== Hsp90b1 Endoplasmin, Mus musculus (entries 1 to 232 of 697) ==

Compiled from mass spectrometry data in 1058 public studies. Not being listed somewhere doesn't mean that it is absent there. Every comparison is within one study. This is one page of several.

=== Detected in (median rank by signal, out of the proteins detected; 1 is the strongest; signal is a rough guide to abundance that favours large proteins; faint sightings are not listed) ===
- NSC-34 cells | #3 of 6300 (1 study)
- MIN6 cells | #4 of 5600 (2 studies, 2 to 5)
- lung fibroblasts | #4 of 7100 (1 study)
- lung adenocarcinoma cells | #6 of 5500 (1 study)
- N9 microglia | #7 of 6300 (1 study)
- type II pneumocytes | #4 of 1600 (1 study)
- late 2-cell embryo | #8 of 5200 (2 studies, 7 to 9)
- lymph node fibroblastic reticular cells | #6 of 2800 (1 study)
- late 1-cell embryo | #9 of 5200 (2 studies, 8 to 10)
- MH22a cells | #10 of 6300 (1 study)
- pancreatic islets | #11 of 5500 (7 studies, 2 to 57)
- pancreatic epithelial cells | #11 of 5400 (1 study)
- mIMCD-3 cells | #11 of 5100 (2 studies, 7 to 15)
- cardiac endothelial cells | #8 of 2100 (1 study)
- testis | #13 of 5200 (9 studies, middle half 8 to 15)
- lacrimal gland | #7 of 1500 (1 study)
- liver endothelial cells | #12 of 4100 (1 study)
- pancreatic beta cells | #10 of 2700 (2 studies, 10 to 11)
- cancer-associated fibroblasts | #15 of 5500 (1 study)
- round spermatids | #16 of 6100 (2 studies, 6 to 26)
- MutuDC cells | #17 of 6400 (1 study)
- spinal cord neural stem cells | #16 of 5400 (1 study)
- lineage-negative bone marrow cells | #14 of 4000 (1 study)
- B16-F10 cells | #21 of 7400 (1 study)
- MII oocytes | #15 of 3800 (4 studies, 9 to 53)
- spermatogonia | #19 of 5900 (2 studies, 13 to 25)
- CLU177 cells | #16 of 4100 (1 study)
- tenocytes | #20 of 6200 (1 study)
- B16 cells | #19 of 5600 (1 study)
- bone marrow-derived dendritic cells (Mus musculus with Murine coronavirus) | #13 of 2600 (1 study)
- spermatocytes | #22 of 7000 (1 study)
- E0771 cells | #21 of 6000 (1 study)
- somites | #25 of 7500 (1 study)
- colon epithelium (Mus musculus with Citrobacter rodentium) | #23 of 6300 (1 study)
- anterior presomitic mesoderm | #26 of 7500 (1 study)
- embryo head | #26 of 7400 (1 study)
- posterior presomitic mesoderm | #26 of 7400 (1 study)
- mini-oocytes | #24 of 6000 (1 study)
- pericytes | #22 of 5000 (1 study)
- skin fibroblasts | #23 of 5400 (1 study)
- pulmonary artery smooth muscle cells | #15 of 2200 (1 study)
- sublingual gland | #20 of 3900 (1 study)
- dorsal root ganglion macrophages | #14 of 1900 (1 study)
- Hoxb8-FL cells | #17 of 2600 (1 study)
- germinal vesicle oocytes | #20 of 3800 (2 studies, 19 to 22)
- fibroblasts | #28 of 6400 (2 studies, 18 to 38)
- bEnd.3 cells | #26 of 5300 (2 studies, 23 to 29)
- MPC3 cells | #18 of 2500 (1 study)
- γδT17 cells | #28 of 6100 (1 study)
- preosteoclasts | #27 of 5600 (1 study)
- 4-cell embryo | #15 of 1700 (4 studies, 8 to 19)
- RAW264.7 cells | #23 of 3800 (6 studies, 6 to 62)
- blood progenitor cells | #34 of 8300 (1 study)
- GT1-7 cells | #23 of 3700 (1 study)
- alveolar macrophages | #24 of 4000 (1 study)
- small intestine epithelium | #25 of 4200 (2 studies, 22 to 28)
- 1-cell embryo | #18 of 2000 (2 studies, 17 to 18)
- cardiac outflow tract | #31 of 6200 (1 study)
- LLC cells | #29 of 5500 (1 study)
- 2-cell embryo | #17 of 1800 (2 studies, 16 to 18)
- prostate | #22 of 3100 (2 studies, 14 to 30)
- liver sinusoidal endothelial cells | #32 of 6500 (1 study)
- TtT/GF cells | #18 of 2000 (1 study)
- ML-1 cells | #35 of 7000 (1 study)
- metaphase II oocytes | #17 of 1600 (1 study)
- full-grown oocytes | #24 of 3200 (2 studies, 19 to 29)
- spinal cord macrophages | #39 of 8400 (1 study)
- MEF cells | #31 of 5100 (1 study)
- ovary | #36 of 6900 (2 studies, 34 to 38)
- B cells | #35 of 6000 (3 studies, 23 to 120)
- cortical astrocytes | #28 of 3900 (2 studies, 19 to 37)
- NIH-3T3 cells | #30 of 4300 (9 studies, middle half 26 to 46)
- activated T cells | #22 of 2300 (1 study)
- colon epithelial cells | #32 of 4700 (5 studies, 23 to 63)
- Neuro-2a cells | #34 of 5200 (4 studies, 11 to 100)
- Y1 cells | #28 of 3400 (1 study)
- LM3 cells | #37 of 5800 (1 study)
- embryonic fibroblasts | #34 of 4800 (26 studies, middle half 26 to 62)
- blood basophils | #30 of 3700 (1 study)
- gastric epithelial cells | #33 of 4400 (1 study)
- embryo | #37 of 5400 (2 studies, 9 to 65)
- 8-cell embryo | #22 of 1900 (4 studies, 16 to 36)
- fetal liver HSPCs | #31 of 3800 (1 study)
- AML cells | #38 of 5600 (1 study)
- pancreatic cancer cells | #43 of 7100 (1 study)
- spinal cord stem cell cultures | #36 of 4900 (1 study)
- podocytes | #38 of 5500 (2 studies, 36 to 41)
- inhibitory forebrain neurons | #32 of 3800 (1 study)
- bone marrow-derived dendritic cells | #28 of 2900 (2 studies, 7 to 49)
- intestinal epithelial cells | #45 of 7300 (1 study)
- cortical thymic epithelial cells | #29 of 2900 (1 study)
- bone marrow inflammatory monocytes | #44 of 6700 (1 study)
- Th17 cells | #36 of 4600 (2 studies, 35 to 38)
- C2C12 cells | #42 of 6100 (2 studies, 30 to 55)
- cortical projection neurons | #21 of 1400 (1 study)
- cytotoxic T cells | #45 of 6600 (5 studies, 30 to 68)
- alveolar type 2 cells | #34 of 3700 (1 study)
- oocytes | #25 of 2000 (9 studies, middle half 13 to 29)
- CT26 cells | #26 of 2100 (1 study)
- activated B cells | #50 of 7800 (2 studies, 22 to 79)
- calvarial osteoblasts | #40 of 4800 (1 study)
- jejunum | #39 of 4500 (4 studies, 28 to 720)
- proximal colon | #46 of 5900 (1 study)
- glomerular endothelial cells | #39 of 4000 (1 study)
- spleen | #48 of 6100 (13 studies, middle half 23 to 98)
- bone marrow monocytes | #40 of 4100 (1 study)
- oocytes and preimplantation embryos | #32 of 2600 (1 study)
- seminal vesicle | #15 of 560 (1 study)
- neocortex | #46 of 5100 (1 study)
- macrophages | #48 of 5500 (2 studies, 41 to 55)
- CGR8 cells | #51 of 6000 (1 study)
- blastocyst | #43 of 4200 (5 studies, 33 to 56)
- osteoclasts | #39 of 3400 (1 study)
- bone marrow-derived macrophages | #40 of 3600 (13 studies, middle half 23 to 57)
- activated splenocytes | #48 of 5000 (1 study)
- lymph node T cells | #57 of 7000 (1 study)
- spleen B cells | #52 of 5900 (2 studies, 49 to 56)
- forearm bone | #55 of 6400 (1 study)
- kidney medullary cells | #45 of 4200 (1 study)
- forepaw | #41 of 3500 (1 study)
- lung tumor | #50 of 5000 (2 studies, 41 to 59)
- intestinal organoids | #48 of 4600 (3 studies, 44 to 120)
- Ba/F3 cells | #50 of 4900 (3 studies, 24 to 100)
- cortical cultures (Mus musculus with Human alphaherpesvirus 1) | #46 of 4100 (1 study)
- orthotopic ovarian tumor | #22 of 930 (1 study)
- head | #55 of 5800 (1 study)
- distal colon | #56 of 6000 (1 study)
- primary myoblasts | #52 of 5000 (2 studies, 21 to 84)
- IMG microglial cells | #66 of 7700 (2 studies, 63 to 68)
- gastruloids | #53 of 5000 (1 study)
- NCU10K cells | #45 of 3600 (1 study)
- cortical GFP-negative cells | #48 of 3900 (2 studies, 31 to 65)
- hepatoma cells | #71 of 8600 (1 study)
- tail tendon | #37 of 2300 (1 study)
- J774A.1 cells | #44 of 3200 (2 studies, 25 to 62)
- pluripotent stem cells | #65 of 7000 (1 study)
- splenic red pulp macrophages | #63 of 6400 (1 study)
- submandibular gland | #49 of 3900 (1 study)
- colon | #46 of 3300 (12 studies, middle half 36 to 79)
- morula | #39 of 2400 (4 studies, 30 to 53)
- brain endothelial cells | #44 of 3100 (7 studies, 13 to 120)
- natural killer cells | #54 of 4600 (2 studies, 48 to 61)
- monocytic MDSCs | #35 of 1900 (1 study)
- cortical neurons (Mus musculus with West Nile virus) | #57 of 4800 (1 study)
- pelvis | #64 of 6100 (1 study)
- cultured microglia | #69 of 7000 (1 study)
- peritoneal exudate cells | #57 of 4700 (1 study)
- kidney glomerulus | #78 of 8800 (1 study)
- forebrain excitatory neurons | #57 of 4700 (1 study)
- trachea | #30 of 1300 (1 study)
- colon (Mus musculus with Citrobacter rodentium) | #58 of 4700 (1 study)
- ileum | #34 of 1600 (3 studies, 24 to 49)
- Paneth cells | #58 of 4600 (1 study)
- back skin | #52 of 3600 (1 study)
- bone marrow pro/pre-B cells | #56 of 4200 (1 study)
- microglia | #65 of 5600 (10 studies, middle half 37 to 100)
- EpH4 cells | #37 of 1800 (1 study)
- ileum (Mus musculus with Schistosoma mansoni) | #29 of 1100 (1 study)
- colon absorptive progenitor cells | #36 of 1600 (1 study)
- calvaria | #60 of 4600 (1 study)
- liver-recruited macrophages | #61 of 4600 (1 study)
- hepatocellular carcinoma tumor | #30 of 1100 (1 study)
- neuroblastoma tumor | #82 of 8200 (2 studies, 78 to 87)
- Th2 cells | #78 of 7200 (2 studies, 46 to 110)
- lens | #53 of 3100 (2 studies, 43 to 63)
- hematopoietic progenitor cells | #78 of 6600 (1 study)
- muscle stem cells | #74 of 5900 (2 studies, 65 to 82)
- hematopoietic stem cells | #38 of 1500 (3 studies, 17 to 110)
- glomeruli | #96 of 9700 (1 study)
- colon secretory progenitor cells | #33 of 1100 (1 study)
- lung | #70 of 5000 (22 studies, middle half 43 to 150)
- peritoneal mast cells | #68 of 4700 (1 study)
- gonadal white adipocytes | #87 of 7600 (1 study)
- nucleus pulposus | #65 of 4300 (1 study)
- immortalized macrophages | #59 of 3400 (2 studies, 15 to 100)
- mast cells | #82 of 6600 (1 study)
- intestine | #80 of 6000 (4 studies, 10 to 540)
- pancreas | #44 of 1800 (6 studies, 15 to 94)
- dorsal root ganglion | #91 of 7900 (3 studies, 46 to 110)
- T-cell blasts | #66 of 4100 (1 study)
- small intestine | #74 of 5200 (3 studies, 37 to 99)
- colon enterocytes | #40 of 1500 (1 study)
- KP-1 cells | #63 of 3600 (1 study)
- peritoneal macrophages | #87 of 6800 (1 study)
- liver | #70 of 4300 (98 studies, middle half 39 to 110)
- Hoxb8 progenitor cells | #75 of 4800 (1 study)
- colon crypt stem cells | #44 of 1600 (1 study)
- retinal progenitor cells | #76 of 4700 (1 study)
- RAW264.7 cells (Mus musculus with Streptococcus suis) | #59 of 2800 (1 study)
- granulosa cells | #63 of 3200 (1 study)
- reprogrammed hepatocytes | #69 of 3800 (1 study)
- lung endothelial cells | #34 of 900 (1 study)
- thymus | #100 of 7800 (3 studies, 98 to 160)
- KPK cells | #70 of 3700 (1 study)
- Paneth cells (Mus musculus with Salmonella enterica) | #79 of 4600 (1 study)
- cortical neurons | #83 of 4900 (9 studies, middle half 52 to 110)
- visceral adipose tissue | #96 of 6300 (2 studies, 90 to 100)
- muscle satellite cells | #63 of 2700 (1 study)
- lung tumor-derived cells | #52 of 1800 (1 study)
- mesangial cells | #75 of 3500 (1 study)
- pre-B cells | #70 of 3000 (2 studies, 58 to 82)
- diaphragm | #100 of 6100 (1 study)
- 3T3-L1 adipocytes | #71 of 3000 (1 study)
- immortalized bone marrow-derived macrophages | #87 of 4400 (5 studies, 18 to 140)
- MC3T3 cells | #29 of 480 (1 study)
- BV-2 cells | #100 of 6000 (5 studies, 31 to 130)
- CD8+ T cells | #110 of 6500 (15 studies, middle half 62 to 220)
- AML12 cells | #83 of 3900 (2 studies, 65 to 100)
- embryonic stem cells | #95 of 4900 (25 studies, middle half 68 to 130)
- cecum | #89 of 4200 (1 study)
- colonic mucus | #54 of 1500 (1 study)
- stomach | #120 of 7700 (3 studies, 49 to 170)
- periodontal ligament | #32 of 500 (1 study)
- bone marrow neutrophils | #88 of 3700 (4 studies, 39 to 160)
- Hoxb8-derived macrophages | #100 of 5100 (2 studies, 93 to 120)
- C2C12 myotubes | #90 of 3700 (4 studies, 30 to 220)
- neural stem cells | #89 of 3600 (4 studies, 25 to 250)
- lung neutrophils | #95 of 4000 (2 studies, 47 to 140)
- kidney abscess (Mus musculus with Staphylococcus aureus) | #69 of 2100 (1 study)
- hepatocytes | #88 of 3300 (5 studies, 21 to 140)
- large intestine | #130 of 7300 (1 study)
- sperm | #100 of 4200 (3 studies, 7 to 180)
- BMA3.1A7 cells | #120 of 5500 (1 study)
- thoracic aorta | #100 of 4400 (2 studies, 99 to 110)
- skin | #82 of 2600 (4 studies, 65 to 560)
- leukemia stem cells | #130 of 6100 (2 studies, 57 to 200)
- Purkinje cells | #85 of 2600 (1 study)
- back skin dermis | #72 of 1900 (1 study)
- brainstem | #120 of 5000 (2 studies, 88 to 150)
- kidney (Mus musculus with Mouse kidney parvovirus) | #76 of 2100 (1 study)
- cortical cultures | #86 of 2700 (2 studies, 49 to 120)
- C2C12 myoblasts | #70 of 1700 (1 study)